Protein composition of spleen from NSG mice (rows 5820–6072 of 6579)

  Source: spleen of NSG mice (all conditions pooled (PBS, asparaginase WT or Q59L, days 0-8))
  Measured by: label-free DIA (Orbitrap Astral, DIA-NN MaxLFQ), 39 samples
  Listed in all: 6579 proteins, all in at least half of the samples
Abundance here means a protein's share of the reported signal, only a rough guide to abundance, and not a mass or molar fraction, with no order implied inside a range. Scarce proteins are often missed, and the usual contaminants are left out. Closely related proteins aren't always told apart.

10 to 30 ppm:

| Gene name | Protein name |
| --- | --- |
| Aatf | Protein AATF |
| Acvrl1 | Activin receptor type-1-like |
| Alkbh8 | tRNA (carboxymethyluridine(34)-5-O)-methyltransferase ALKBH8 |
| Als2 | Alsin |
| Aptx | Aprataxin |
| Arhgap22 | Rho GTPase-activating protein 22 |
| Azi2 | 5-azacytidine-induced protein 2 |
| Baiap2 | BAR/IMD domain-containing adapter protein 2 |
| Bloc1s3 | Biogenesis of lysosome-related organelles complex 1 subunit 3 |
| C4bpa | C4b-binding protein |
| Casp12 | Caspase-12 |
| Ccdc12 | Coiled-coil domain-containing protein 12 |
| Ccnh | Cyclin-H |
| Cenpf | Centromere protein F |
| Cnnm2 | Metal transporter CNNM2 |
| Commd8 | COMM domain-containing protein 8 |
| Cryab | Alpha-crystallin B chain |
| Ctsg | Cathepsin G |
| Cxadr | Coxsackievirus and adenovirus receptor homolog |
| Cyp4f17 | Cytochrome P450, family 4, subfamily f, polypeptide 17 |
| Dcaf13 | DDB1- and CUL4-associated factor 13 |
| Dcaf6 | DDB1- and CUL4-associated factor 6 |
| Dgkq | Diacylglycerol kinase theta |
| Dnajc21 | DnaJ homolog subfamily C member 21 |
| Dph2 | 2-(3-amino-3-carboxypropyl)histidine synthase subunit 2 |
| Dstyk | Dual serine/threonine and tyrosine protein kinase |
| Egflam | Pikachurin |
| Entpd2 | Ectonucleoside triphosphate diphosphohydrolase 2 |
| Evi5 | Ecotropic viral integration site 5 protein |
| F8a1 | 40-kDa huntingtin-associated protein |
| Fbxo45 | F-box/SPRY domain-containing protein 1 |
| Flt4 | Vascular endothelial growth factor receptor 3 |
| Galnt10 | Polypeptide N-acetylgalactosaminyltransferase 10 |
| Gca | Grancalcin |
| Gemin6 | Gem-associated protein 6 |
| Gfod1 | Glucose-fructose oxidoreductase domain-containing protein 1 |
| Ggh | Gamma-glutamyl hydrolase |
| Gosr2 | Golgi SNAP receptor complex member 2 |
| Gramd4 | GRAM domain-containing protein 4 |
| Gstm4 | Glutathione S-transferase Mu 4 |
| Haus3 | HAUS augmin-like complex subunit 3 |
| Haus4 | HAUS augmin-like complex subunit 4 |
| Hmbox1 | Homeobox-containing protein 1 |
| Hook2 | Protein Hook homolog 2 |
| Hps1 | BLOC-3 complex member HPS1 |
| Igf2bp2 | Insulin-like growth factor 2 mRNA-binding protein 2 |
| Ikbip | Inhibitor of nuclear factor kappa-B kinase-interacting protein |
| Ikbke | Inhibitor of nuclear factor kappa-B kinase subunit epsilon |
| Ino80 | Chromatin-remodeling ATPase INO80 |
| Insr | Insulin receptor |
| Ireb2 | Iron-responsive element-binding protein 2 |
| Kctd17 | Potassium channel tetramerisation domain containing 17 |
| Kdm3a | Lysine-specific demethylase 3A |
| Kdm6a | Lysine-specific demethylase 6A |
| Kiaa1671 | Uncharacterized protein KIAA1671 |
| Klf13 | Krueppel-like factor 13 |
| Klhdc4 | Kelch domain-containing protein 4 |
| Kti12 | Protein KTI12 homolog |
| L1cam | Neural cell adhesion molecule L1 |
| Limk2 | LIM domain kinase 2 |
| Lipo3 | Lipase |
| Lipt2 | Octanoyl-[acyl-carrier-protein]:protein N-octanoyltransferase LIPT2, mitochondrial |
| Map3k3 | Mitogen-activated protein kinase kinase kinase 3 |
| Mapkap1 | Target of rapamycin complex 2 subunit MAPKAP1 |
| Mcm3ap | Germinal-center associated nuclear protein |
| Mfsd8 | Major facilitator superfamily domain-containing protein 8 |
| Mrpl34 | Large ribosomal subunit protein bL34m |
| Mrps10 | Small ribosomal subunit protein uS10m |
| Mthfr | Methylenetetrahydrofolate reductase (NADPH) |
| Muc13 | Mucin-13 |
| Ncald | Neurocalcin-delta |
| Neurl4 | Neuralized-like protein 4 |
| Nf2 | Merlin |
| Nfix | Nuclear factor 1 X-type |
| Nod1 | Nucleotide-binding oligomerization domain-containing protein 1 |
| Nol6 | Nucleolar protein 6 |
| Nudt7 | Peroxisomal coenzyme A diphosphatase NUDT7 |
| Nudt8 | Mitochondrial coenzyme A diphosphatase NUDT8 |
| Odr4 | Protein odr-4 homolog |
| Orc3 | Origin recognition complex subunit 3 |
| Osbpl7 | Oxysterol-binding protein |
| Pdcd2 | Programmed cell death protein 2 |
| Pdk2 | [Pyruvate dehydrogenase (acetyl-transferring)] kinase isozyme 2, mitochondrial |
| Pias4 | E3 SUMO-protein ligase PIAS4 |
| Plekhg5 | Pleckstrin homology domain-containing family G member 5 |
| Plxnb1 | Plexin-B1 |
| Polr1b | DNA-directed RNA polymerase I subunit RPA2 |
| Pptc7 | Protein phosphatase PTC7 homolog |
| Prmt9 | Protein arginine N-methyltransferase 9 |
| Pstpip1 | Proline-serine-threonine phosphatase-interacting protein 1 |
| Ptpn13 | Tyrosine-protein phosphatase non-receptor type 13 |
| Ptprf | Receptor-type tyrosine-protein phosphatase F |
| Qpctl | Glutaminyl-peptide cyclotransferase-like protein |
| R3hcc1l | Coiled-coil domain-containing protein R3HCC1L |
| Riok2 | Serine/threonine-protein kinase RIO2 |
| Rrp1b | Ribosomal RNA processing protein 1 homolog B |
| Rtn1 | Reticulon-1 |
| Senp1 | Sentrin-specific protease 1 |
| Sfxn5 | Sideroflexin-5 |
| Sh2d3c | SH2 domain-containing protein 3C |
| Sharpin | Sharpin |
| Smad5 | Mothers against decapentaplegic homolog 5 |
| Snip1 | Smad nuclear-interacting protein 1 |
| Stx3 | Syntaxin-3 |
| Supt20h | Transcription factor SPT20 homolog |
| Tapbpl | Tapasin-related protein |
| Tfr2 | Transferrin receptor protein 2 |
| Tmem120a | Transmembrane protein 120A |
| Tmem126b | Complex I assembly factor TMEM126B, mitochondrial |
| Tmem131 | Transmembrane protein 131 |
| Tmem177 | Transmembrane protein 177 |
| Trappc14 | Trafficking protein particle complex subunit 14 |
| Yipf6 | Protein YIPF6 |
| Zdhhc20 | Palmitoyltransferase ZDHHC20 |
| Zfp871 | Zinc finger protein 871 |
| Zhx3 | Zinc fingers and homeoboxes protein 3 |

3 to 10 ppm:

| Gene name | Description |
| --- | --- |
| Abca8b | ABC-type organic anion transporter ABCA8B |
| Adcy7 | Adenylate cyclase type 7 |
| Akt1s1 | Proline-rich AKT1 substrate 1 |
| Aldoart2 | Fructose-bisphosphate aldolase |
| Angptl2 | Angiopoietin-related protein 2 |
| Ankh | Mineralization regulator ANKH |
| Ankrd10 | Ankyrin repeat domain-containing protein 10 |
| Ankzf1 | tRNA endonuclease ANKZF1 |
| Atm | Serine-protein kinase ATM |
| Bcl2l1 | Bcl-2-like protein 1 |
| Blnk | B-cell linker protein |
| Bltp3a | Bridge-like lipid transfer protein family member 3A |
| Borcs6 | BLOC-1-related complex subunit 6 |
| Brat1 | Integrator complex assembly factor BRAT1 |
| Cabin1 | Calcineurin-binding protein cabin-1 |
| Ccdc141 | Coiled-coil domain-containing protein 141 |
| Cfap36 | Cilia- and flagella-associated protein 36 |
| Chaf1a | Chromatin assembly factor 1 subunit A |
| Clk3 | Dual specificity protein kinase CLK3 |
| Csnk1e | Casein kinase I isoform epsilon |
| Cxcr2 | C-X-C chemokine receptor type 2 |
| Dagla | Diacylglycerol lipase-alpha |
| Ddx51 | ATP-dependent RNA helicase DDX51 |
| Dennd2a | DENN domain-containing protein 2A |
| Dhcr24 | Delta(24)-sterol reductase |
| Dhx35 | Probable ATP-dependent RNA helicase DHX35 |
| Dlg3 | Disks large homolog 3 |
| Dmac2l | ATP synthase subunit s, mitochondrial |
| Dpcd | Protein DPCD |
| Dph1 | 2-(3-amino-3-carboxypropyl)histidine synthase subunit 1 |
| Dpy30 | Protein dpy-30 homolog |
| Drosha | Ribonuclease 3 |
| Dtnb | Dystrobrevin beta |
| Dtnbp1 | Dysbindin |
| Ect2 | Protein ECT2 |
| Ehbp1 | EH domain-binding protein 1 |
| Elf2 | ETS-related transcription factor Elf-2 |
| Exosc7 | Exosome complex exonuclease RRP42 |
| Fads3 | Fatty acid desaturase 3 |
| Faim | Fas apoptotic inhibitory molecule 1 |
| Fam120b | Constitutive coactivator of peroxisome proliferator-activated receptor gamma |
| Fbrs | Probable fibrosin-1 |
| Fbxl8 | F-box/LRR-repeat protein 8 |
| Fez2 | Fasciculation and elongation protein zeta-2 |
| Fgfr1op2 | FGFR1 oncogene partner 2 homolog |
| Gabpb1 | GA-binding protein subunit beta-1 |
| Gas7 | Growth arrest-specific protein 7 |
| Ggps1 | Geranylgeranyl pyrophosphate synthase |
| Gprin3 | G protein-regulated inducer of neurite outgrowth 3 |
| Isg20l2 | Interferon-stimulated 20 kDa exonuclease-like 2 |
| Itgb4 | Integrin beta-4 |
| Kat7 | Histone acetyltransferase KAT7 |
| Kct2 | Keratinocyte-associated transmembrane protein 2 |
| Khnyn | Protein KHNYN |
| Lats1 | Serine/threonine-protein kinase LATS1 |
| Lbp | Lipopolysaccharide-binding protein |
| Lias | Lipoyl synthase, mitochondrial |
| Lpin1 | Phosphatidate phosphatase LPIN1 |
| Lpin2 | Phosphatidate phosphatase LPIN2 |
| Lrrc41 | Leucine-rich repeat-containing protein 41 |
| Mcat | Malonyl-CoA-acyl carrier protein transacylase, mitochondrial |
| Med6 | Mediator of RNA polymerase II transcription subunit 6 |
| Micu1 | Calcium uptake protein 1, mitochondrial |
| Mideas | Mitotic deacetylase associated SANT domain protein |
| Mpc2 | Mitochondrial pyruvate carrier 2 |
| Mpg | DNA-3-methyladenine glycosylase |
| Mphosph10 | U3 small nucleolar ribonucleoprotein protein MPP10 |
| Mrpl32 | Large ribosomal subunit protein bL32m |
| Mrpl55 | Large ribosomal subunit protein mL55 |
| Mrps33 | Small ribosomal subunit protein mS33 |
| Mtcl2 | Microtubule cross-linking factor 2 |
| Mtrr | Methionine synthase reductase |
| Natd1 | Protein NATD1 |
| Ncdn | Neurochondrin |
| Ncoa3 | Nuclear receptor coactivator 3 |
| Nfic | Nuclear factor 1 C-type |
| Nktr | NK-tumor recognition protein |
| Noa1 | Nitric oxide-associated protein 1 |
| Nol10 | Nucleolar protein 10 |
| Nr2c2 | Nuclear receptor subfamily 2 group C member 2 |
| Nsun5 | 28S rRNA (cytosine-C(5))-methyltransferase |
| Nt5c3b | 7-methylguanosine phosphate-specific 5'-nucleotidase |
| Nt5dc3 | 5'-nucleotidase domain-containing protein 3 |
| Ntpcr | Cancer-related nucleoside-triphosphatase homolog |
| Orc6 | Origin recognition complex subunit 6 |
| Pacsin1 | Protein kinase C and casein kinase substrate in neurons protein 1 |
| Pde3b | cGMP-inhibited 3',5'-cyclic phosphodiesterase 3B |
| Pdxp | Chronophin |
| Pex1 | Peroxisomal ATPase PEX1 |
| Pfdn6 | Prefoldin subunit 6 |
| Phf6 | PHD finger protein 6 |
| Plekhm1 | Pleckstrin homology domain-containing family M member 1 |
| Plin2 | Perilipin-2 |
| Ppm1l | Protein phosphatase 1L |
| Prmt7 | Protein arginine N-methyltransferase 7 |
| Q3U6N9 | UPF0488 protein C8orf33 homolog |
| Rab20 | Ras-related protein Rab-20 |
| Rasa2 | Ras GTPase-activating protein 2 |
| Rassf8 | Ras association domain-containing protein 8 |
| Rcbtb1 | RCC1 and BTB domain-containing protein 1 |
| Rims3 | Regulating synaptic membrane exocytosis protein 3 |
| Rrp7a | Ribosomal RNA-processing protein 7 homolog A |
| Rsbn1 | Lysine-specific demethylase 9 |
| S100a13 | Protein S100-A13 |
| Scamp2 | Secretory carrier-associated membrane protein 2 |
| Septin3 | Neuronal-specific septin-3 |
| Sla | Src-like-adapter |
| Slc2a4 | Solute carrier family 2, facilitated glucose transporter member 4 |
| Slc35d2 | Nucleotide sugar transporter SLC35D2 |
| Slc4a7 | Sodium bicarbonate cotransporter 3 |
| Snx19 | Sorting nexin-19 |
| Snx25 | Sorting nexin-25 |
| Sp140 | Sp140 nuclear body protein |
| Stap1 | Signal-transducing adaptor protein 1 |
| Surf2 | Surfeit locus protein 2 |
| Svep1 | Sushi, von Willebrand factor type A, EGF and pentraxin domain-containing protein 1 |
| Tacc3 | Transforming acidic coiled-coil-containing protein 3 |
| Taf15 | TAF15 RNA polymerase II, TATA box binding protein (TBP)-associated factor |
| Taf5l | TAF5-like RNA polymerase II p300/CBP-associated factor-associated factor 65 kDa subunit 5L |
| Tgfbr1 | TGF-beta receptor type-1 |
| Tiam1 | Rho guanine nucleotide exchange factor TIAM1 |
| Tmc8 | Transmembrane channel-like protein 8 |
| Tmem26 | Transmembrane protein 26 |
| Topbp1 | DNA topoisomerase 2-binding protein 1 |
| Trim59 | Tripartite motif-containing protein 59 |
| Trpc4ap | Short transient receptor potential channel 4-associated protein |
| Tsc22d1 | TSC22 domain family protein 1 |
| Tspyl1 | Testis-specific Y-encoded-like protein 1 |
| Ttpal | Alpha-tocopherol transfer protein-like |
| Ubash3a | Ubiquitin-associated and SH3 domain-containing protein A |
| Uimc1 | BRCA1-A complex subunit RAP80 |
| Unk | RING finger protein unkempt homolog |
| Usp34 | Ubiquitin carboxyl-terminal hydrolase 34 |
| Utp6 | U3 small nucleolar RNA-associated protein 6 homolog |
| Wdr59 | GATOR2 complex protein WDR59 |
| Zbtb20 | Zinc finger and BTB domain-containing protein 20 |
| Znf22 | Zinc finger protein 22 |